met-8 (5-methyltetrahydropteroyltriglutamate--homocysteine S-methyltransferase) in Neurospora crassa [Q1K5P6]

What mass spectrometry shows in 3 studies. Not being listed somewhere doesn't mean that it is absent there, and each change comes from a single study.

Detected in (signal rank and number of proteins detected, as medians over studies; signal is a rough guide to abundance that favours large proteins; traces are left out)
- cultured cells: #2 of 3200 (2 studies, 1 to 2)
- mycelium: #7 of 3600 (1 study)
- conidia: #15 of 3600 (1 study)